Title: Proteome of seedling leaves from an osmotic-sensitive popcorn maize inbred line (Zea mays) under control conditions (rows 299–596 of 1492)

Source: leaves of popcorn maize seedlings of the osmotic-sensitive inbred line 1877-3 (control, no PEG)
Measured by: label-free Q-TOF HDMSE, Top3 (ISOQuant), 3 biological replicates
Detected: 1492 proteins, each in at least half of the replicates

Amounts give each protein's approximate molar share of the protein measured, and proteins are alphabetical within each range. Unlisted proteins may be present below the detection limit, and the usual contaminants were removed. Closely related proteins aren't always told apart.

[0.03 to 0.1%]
A0A804LUD0 14-3-3 domain-containing protein
A0A804M883 Pyruvate kinase
A0A804MIT7 Pyruvate dehydrogenase E1 component subunit alpha
A0A804MR62 ATP synthase F1 complex delta/epsilon subunit N-terminal domain-containing protein
A0A804MVU9 phosphoribosylformylglycinamidine cyclo-ligase
A0A804NE52 beta-galactosidase
A0A804NR99 Thioredoxin domain-containing protein
A0A804P6R5 Methylenetetrahydrofolate reductase
A0A804P9V4 26S proteasome regulatory subunit RPN11
A0A804PM63 Uncharacterized protein
A0A804Q2W1 14-3-3 domain-containing protein
A0A804Q433 Mitochondrial-processing peptidase subunit alpha
A0A804Q5J6 Calreticulin
A0A804QZ77 3-oxoacyl-[acyl-carrier-protein] synthase
A0A804R572 peptidylprolyl isomerase
ADH1 Alcohol dehydrogenase 1
aoc allene-oxide cyclase
BZ1 Anthocyanidin 3-O-glucosyltransferase
ccoaomt1 caffeoyl-CoA O-methyltransferase
COX2 Cytochrome c oxidase subunit 2
CPN60II Chaperonin CPN60-2, mitochondrial
CYP71C4 indole-2-monooxygenase
GDH1 Glutamate dehydrogenase
GST4 Glutathione S-transferase 4
IPP inorganic diphosphatase
KWL1 Kiwellin-1
L-FNRI Ferredoxin--NADP reductase_ chloroplastic
LOC100147734 AAA+ ATPase domain-containing protein
LOC100147735 AAA+ ATPase domain-containing protein
LOC100191165 3-deoxy-8-phosphooctulonate synthase
LOC100191234 diaminopimelate epimerase
LOC100191237 Lactoylglutathione lyase
LOC100191240 Putative aldo-keto reductase 4
LOC100191314 60S ribosomal protein L4-1
LOC100191381 RRM domain-containing protein
LOC100191408 Heat shock 70 kDa protein_ mitochondrial
LOC100191612 60S ribosomal protein L6
LOC100191614 Pyruvate kinase
LOC100191638 Late embryogenesis abundant protein group 2
LOC100191713 Uncharacterized protein
LOC100191841 Isocitrate dehydrogenase
LOC100191947 Proteasome subunit alpha type
LOC100192102 GDP-mannose 35-epimerase
LOC100192485 Fumarylacetoacetase
LOC100192654 Methanethiol oxidase
LOC100192778 60S ribosomal protein L22-2
LOC100192878 60S ribosomal protein L18
LOC100192890 transaldolase
LOC100193000 Triosephosphate isomerase_ chloroplastic
LOC100193140 Proteasome subunit alpha type
LOC100193158 Ras-related protein RABA1f
LOC100193220 Putative aldehyde dehydrogenase MIS1
LOC100193462 1-phosphatidylinositol-3-phosphate 5-kinase
LOC100193477 T-complex protein 1 subunit zeta
LOC100193519 Enoyl-[acyl-carrier-protein] reductase
LOC100193683 Proteasome subunit alpha type
LOC100193696 60S ribosomal protein L11
LOC100193813 Nuclear transport factor 2 (NTF2) family protein with RNA binding (RRM-RBD-RNP motifs) domain
LOC100193878 60S ribosomal protein L11-1
LOC100194039 4-hydroxy-tetrahydrodipicolinate reductase
LOC100194044 Small ribosomal subunit protein uS10 domain-containing protein
LOC100194227 Endo-1_31_4-beta-D-glucanase
LOC100194311 Proteasome subunit beta
LOC100216729 Chlorophyll a-b binding protein_ chloroplastic
LOC100217145 peptidylprolyl isomerase
LOC100217188 Heat shock protein 4
LOC100217203 Serine/arginine-rich-splicing factor SR34
LOC100272318 RRM domain-containing protein
LOC100272368 Heat shock protein 90-2
LOC100272371 Isocitrate dehydrogenase
LOC100272402 proline--tRNA ligase
LOC100272740 Proline iminopeptidase
LOC100272769 26S protease regulatory subunit 7 homolog A
LOC100272845 Fructose-bisphosphate aldolase
LOC100272855 T-complex protein 1 subunit eta
LOC100272866 spermidine synthase
LOC100272888 STI1/HOP DP domain-containing protein
LOC100272907 Alpha/beta hydrolase fold-3 domain-containing protein
LOC100272983 indole-3-glycerol-phosphate synthase
LOC100273146 ABC transporter I family member 6 chloroplastic
LOC100273379 Reactive Intermediate Deaminase A chloroplastic
LOC100273428 Malate dehydrogenase
LOC100273601 60S acidic ribosomal protein P0
LOC100273624 Tropinone reductase-like protein
LOC100273658 Tubulin beta chain
LOC100273729 SOUL heme-binding family protein
LOC100273752 Chlorophyll a-b binding protein_ chloroplastic
LOC100273935 Germin-like protein
LOC100273973 Protein TIC110 chloroplastic
LOC100274106 argininosuccinate synthase
LOC100274119 Aspartate aminotransferase
LOC100274288 Beta-glucosidase 44
LOC100274311 methylmalonate-semialdehyde dehydrogenase (CoA acylating)
LOC100274379 Hydroxyproline-rich glycoprotein family protein
LOC100274483 Dihydrolipoamide acetyltransferase component of pyruvate dehydrogenase complex
LOC100274554 Alpha-galactosidase
LOC100275940 Nucleic acid-binding OB-fold-like protein
LOC100276369 Aspartate aminotransferase
LOC100279149 alanine transaminase
LOC100279270 Long-chain-fatty-acid--CoA ligase
LOC100279332 Aminomethyltransferase
LOC100279506 OSJNBb0091E11.19-like protein
LOC100279549 UDP-glucose 6-dehydrogenase
LOC100279917 3-oxoacyl-[acyl-carrier-protein] synthase
LOC100279992 Heat shock protein 90-5 chloroplastic
LOC100279996 Beta-D-xylosidase 4
LOC100280296 glucose-6-phosphate 1-epimerase
LOC100280467 Putative voltage-gated potassium channel subunit beta
LOC100280473 SAM domain family protein
LOC100280528 OB-fold nucleic acid binding domain containing protein
LOC100280536 Protein DJ-1 homolog D
LOC100280688 D-3-phosphoglycerate dehydrogenase
LOC100281040 Aconitate hydratase
LOC100281070 Glycosyltransferase
LOC100281475 Fasciclin-like arabinogalactan protein 7
LOC100281924 ATP synthase subunit delta chloroplastic
LOC100282128 Short chain alcohol dehydrogenase1
LOC100282207 Glyoxylate/succinic semialdehyde reductase 1
LOC100282220 Proteasome subunit alpha type
LOC100282446 Elongation factor 1-gamma 2
LOC100282489 Alternative NAD(P)H-ubiquinone oxidoreductase C1_ chloroplastic/mitochondrial
LOC100282598 Vacuolar proton pump subunit B
LOC100282651 Wound/stress protein
LOC100282671 T-complex protein 1 subunit epsilon
LOC100282690 NAD-dependent epimerase/dehydratase domain-containing protein
LOC100282772 30S ribosomal protein S3_ chloroplastic
LOC100282845 Phosphoribulokinase
LOC100282862 30S ribosomal protein S4_ chloroplastic
LOC100282864 Copper chaperone
LOC100282948 ATP citrate synthase
LOC100282980 RRM domain-containing protein
LOC100283031 3-ketoacyl-CoA synthase
LOC100283099 Mitochondrial glycoprotein family protein
LOC100283101 60S ribosomal protein L18a
LOC100283194 Elongation factor Tu
LOC100283201 NAD(P)H dehydrogenase (quinone)
LOC100283243 O-methyltransferase family protein
LOC100283380 Elongation factor 1-delta 1
LOC100283397 threonine synthase
LOC100283444 aspartate--tRNA ligase
LOC100283475 Peptidyl-prolyl cis-trans isomerase
LOC100283531 NADPH-protochlorophyllide oxidoreductase
LOC100283536 HXXXD-type acyl-transferase family protein
LOC100283637 26S proteasome regulatory subunit RPN10
LOC100283693 Legumin-like protein
LOC100283762 TRASH domain-containing protein
LOC100283790 nucleoside-diphosphate kinase
LOC100283878 Actin-7
LOC100283907 Ribosomal protein
LOC100283991 Shikimate kinase family protein
LOC100284080 Transaldolase
LOC100284103 Pyruvate dehydrogenase E1 component subunit beta
LOC100284247 Putative mitochondrial-processing peptidase subunit alpha-2 chloroplastic/mitochondrial
LOC100284286 Succinate--CoA ligase
LOC100284319 Abscisic acid receptor PYR1
LOC100284349 Ribosomal protein L15
LOC100284350 Macrophage migration inhibitory factor
LOC100284513 Estradiol 17-beta-dehydrogenase 8
LOC100284721 3-N-debenzoyl-2-deoxytaxol N-benzoyltransferase
LOC100284847 Photosystem I reaction center subunit V_ chloroplastic
LOC100284902 Aconitase/3-isopropylmalate dehydratase large subunit alpha/beta/alpha domain-containing protein
LOC100284936 Polygalacturonase inhibitor 1
LOC100285108 Histidine kinase/HSP90-like ATPase domain-containing protein
LOC100285183 Subtilisin-like protease
LOC100285211 UDP-arabinopyranose mutase
LOC100285497 UDP-glucose 6-dehydrogenase
LOC100285769 60S ribosomal protein L30
LOC100285832 26S proteasome non-ATPase regulatory subunit 13 homolog A
LOC100285843 Probable 6-phosphogluconolactonase
LOC100286087 Isoamyl acetate-hydrolyzing esterase
LOC100286091 Caffeoyl-CoA O-methyltransferase 1
LOC100286245 3-isopropylmalate dehydratase small subunit 2
LOC100286309 Tr-type G domain-containing protein
LOC100304277 Aconitate hydratase
LOC100381466 Putative elongation factor 1-gamma 2
LOC100381531 Polyadenylate-binding protein
LOC100381624 Phosphoglycerate kinase
LOC100381658 phosphoglycerate mutase (2_3-diphosphoglycerate-independent)
LOC100382075 60S ribosomal protein L4-1
LOC100382120 monodehydroascorbate reductase (NADH)
LOC100382451 30S ribosomal protein S6 alpha chloroplastic
LOC100382880 Cell division cycle protein 48
LOC100383121 Ras-related protein RABG3f
LOC100383193 Protein plastid transcriptionally active 16_ chloroplastic
LOC100383599 Dihydrolipoyl dehydrogenase
LOC100384793 alanine transaminase
LOC100422791 Nascent polypeptide-associated complex subunit beta
LOC100501088 GDSL esterase/lipase
LOC100501536 Heat shock 70 kDa protein
LOC100502020 Fructose-bisphosphate aldolase
LOC100502035 Polyadenylate-binding protein
LOC101027200 Ubiquitin-like domain-containing protein
LOC103627358 glycerophosphodiester phosphodiesterase
LOC103628870 Peptidase M16C associated domain-containing protein
LOC103629543 Photosystem II stability/assembly factor
LOC103630368 Guanosine nucleotide diphosphate dissociation inhibitor
LOC103630689 threonine synthase
LOC103634566 ATP-dependent Clp protease proteolytic subunit
LOC103635636 40S ribosomal protein S12
LOC103635678 pyruvate_ phosphate dikinase
LOC103636001 RNA helicase
LOC103636016 Carbamoyl-phosphate synthase large chain chloroplastic
LOC103641407 Putative WD40-like beta propeller repeat family protein
LOC103641883 Elongation factor G_ chloroplastic
LOC103643996 Aluminum induced protein with YGL and LRDR motifs
LOC103645840 D-3-phosphoglycerate dehydrogenase
LOC103645956 Protein ECERIFERUM 26-like
LOC103646784 Natterin-4
LOC103650140 Dihydrolipoyl dehydrogenase
LOC103650892 60S ribosomal protein L5-1 homolog a
LOC103651370 Ubiquitin-conjugating enzyme E2 36
LOC103652726 Benzoxazinone synthesis5
LOC103653216 NTF2 domain-containing protein
LOC103653801 Adenosine kinase
LOC103654835 Ubiquitin family protein
LOC107303346 Phospholipase A1-Igamma1 chloroplastic
LOC118471889 Glutathione S-transferase
LOC118475686 Cytochrome b5 heme-binding domain-containing protein
LOC541617 Mitochondrial phosphate carrier protein 3_ mitochondrial
LOC541700 6-phosphogluconate dehydrogenase_ decarboxylating
LOC541714 5-methyltetrahydropteroyltriglutamate--homocysteine S-methyltransferase
LOC541795 Voltage-dependent anion channel protein1b
LOC541810 Coatomer subunit delta
LOC541828 glutathione transferase
LOC541888 Aquaporin PIP2-1
LOC541944 formate--tetrahydrofolate ligase
LOC541946 Glycine cleavage system P protein
LOC542113 Nucleosome assembly protein 1
LOC542195 Major latex protein 22
LOC542205 DANA2
LOC542217 Alpha-mannosidase
LOC542232 Auxin-binding protein
LOC542284 Ribosomal protein L19
LOC542285 14-3-3-like protein
LOC542298 60S ribosomal protein L10-3
LOC542459 S-(hydroxymethyl)glutathione dehydrogenase
LOC542554 Protoporphyrinogen oxidase
LOC542555 Tr-type G domain-containing protein
LOC542578 phosphoglycerate mutase (2_3-diphosphoglycerate-independent)
LOC542583 NADP-dependent glyceraldehyde-3-phosphate dehydrogenase
LOC542632 Glutathione S-transferase
LOC542641 40S ribosomal protein S24
LOC542653 Cupin type-1 domain-containing protein
LOC542725 RRM domain-containing protein
LOC542734 Glutathione S-transferase
LOC542764 Superoxide dismutase
LOC606410 Protein disulfide-isomerase
mbd105 Brain acid soluble protein 1
nfa104 Nucleosome/chromatin assembly factor A
P19656 Non-specific lipid-transfer protein
P93805 Phosphoglucomutase, cytoplasmic 2
PER1 1-Cys peroxiredoxin PER1
petB Cytochrome b6
PIP2-4 Aquaporin PIP2-4
psaA Photosystem I P700 chlorophyll a apoprotein A1
RCA1 Ribulose bisphosphate carboxylase/oxygenase activase, chloroplastic
rf2c Aldehyde dehydrogenase3
ROA1 DNA replication licensing factor MCM3 homolog 1
rpl2-A Large ribosomal subunit protein uL2cz/uL2cy
RPP2A Large ribosomal subunit protein P2A
shbp1 Sedoheptulose-1_7-bisphosphatase
THI1-2 Thiamine thiazole synthase 2, chloroplastic
vdac2 Outer mitochondrial membrane protein porin
ZEAMMB73_Zm00001d002899 Peroxidase
ZEAMMB73_Zm00001d003894 Double Clp-N motif-containing P-loop nucleoside triphosphate hydrolase superfamily protein
ZEAMMB73_Zm00001d006036 Heat shock 70 kDa protein 9 mitochondrial
ZEAMMB73_Zm00001d009594 Aspartic proteinase A1
ZEAMMB73_Zm00001d009967 UDP-sulfoquinovose synthase chloroplastic
ZEAMMB73_Zm00001d012546 Proteasome subunit alpha type
ZEAMMB73_Zm00001d021770 Peroxisomal isocitrate dehydrogenase
ZEAMMB73_Zm00001d021784 Chlorophyll a-b binding protein_ chloroplastic
ZEAMMB73_Zm00001d022237 RNA binding protein 1
ZEAMMB73_Zm00001d023379 Pyruvate kinase
ZEAMMB73_Zm00001d023990 Putative alcohol dehydrogenase superfamily protein
ZEAMMB73_Zm00001d024314 cinnamyl-alcohol dehydrogenase
ZEAMMB73_Zm00001d027896 Proteasome subunit alpha type
ZEAMMB73_Zm00001d028426 40S ribosomal protein S20-1
ZEAMMB73_Zm00001d030895 adenine phosphoribosyltransferase
ZEAMMB73_Zm00001d035095 Calmodulin
ZEAMMB73_Zm00001d035201 60S acidic ribosomal protein P0
ZEAMMB73_Zm00001d036371 ATP-dependent zinc metalloprotease FTSH 5 chloroplastic
ZEAMMB73_Zm00001d038047 Heavy metal transport/detoxification superfamily protein
ZEAMMB73_Zm00001d040084 Fructose-bisphosphate aldolase
ZEAMMB73_Zm00001d042022 Peroxidase
ZEAMMB73_Zm00001d044575 Alpha/beta-Hydrolases superfamily protein
ZEAMMB73_Zm00001d045139 H(+)-exporting diphosphatase
ZEAMMB73_Zm00001d047789 ATP synthase B chain
ZEAMMB73_Zm00001d048091 ATP synthase subunit gamma
ZEAMMB73_Zm00001d048102 Peptidase beta subunit
ZEAMMB73_Zm00001d049351 3-hydroxyacyl-[acyl-carrier-protein] dehydratase
ZEAMMB73_Zm00001d051563 ornithine carbamoyltransferase
ZEAMMB73_Zm00001d052651 Xyloglucan endotransglucosylase/hydrolase
ZEAMMB73_Zm00001d052809 Heat shock protein 90-5 chloroplastic
ZEAMMB73_Zm00001d053580 Acetyltransferase component of pyruvate dehydrogenase complex
ZEAMMB73_Zm00001d053684 Citrate synthase
ZEAMMB73_Zm00001d054043 Binding protein homolog2
ZEAMMB73_Zm00001d054089 Putative TCP-1/cpn60 chaperonin family protein isoform 1
Zm00014a_009262 NAD-dependent epimerase/dehydratase domain-containing protein